# Equus caballus COPS5 – COP9 signalosome subunit 5

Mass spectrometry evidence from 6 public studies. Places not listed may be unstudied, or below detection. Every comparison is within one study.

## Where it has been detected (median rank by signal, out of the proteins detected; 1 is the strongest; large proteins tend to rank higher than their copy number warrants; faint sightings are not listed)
  right ventricle | #880 of 4600 (1 study)
  right atrium | #950 of 3900 (2 studies, 820 to 1100)
  left ventricle | #980 of 3600 (2 studies, 880 to 1100)
  left atrium | #1000 of 3100 (3 studies, 910 to 1100)
  myofibroblasts | #1100 of 3200 (1 study)
  articular cartilage | #1800 of 3000 (1 study)
  superficial digital flexor tendon | #2500 of 4600 (1 study)
  common digital extensor tendon | #2700 of 3800 (1 study)
  deep digital flexor tendon | #2700 of 3900 (1 study)